## Mouse hippocampus two hours after LPS injection versus undisturbed controls: polar metabolites (positive mode)

Mice were injected intraperitoneally with 0.5 mg/kg lipopolysaccharide (LPS), which provokes systemic inflammation, cytokine release and sickness sleep, and hippocampus was collected two hours later at six hours after lights on. Controls were undisturbed mice killed at the same time. Polar metabolites were measured by HILIC mass spectrometry in positive ion mode.

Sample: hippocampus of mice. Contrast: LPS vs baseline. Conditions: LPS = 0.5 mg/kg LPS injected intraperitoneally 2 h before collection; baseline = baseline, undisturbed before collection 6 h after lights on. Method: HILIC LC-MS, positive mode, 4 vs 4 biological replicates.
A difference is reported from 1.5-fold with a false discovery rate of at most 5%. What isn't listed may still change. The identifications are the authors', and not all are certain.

Of 86 compounds compared, none was higher and 1 lower in “LPS” than in “baseline”.

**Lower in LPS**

| metabolite | fold | replicates agreeing |
| --- | --- | --- |
| Methionine | 1.9x | 4/4 |

Methionine, an essential amino acid and the source of S-adenosylmethionine for methylation, falls after LPS; cortex from LPS-treated mice shows a similar decrease, while sleep-deprivation rebound does not.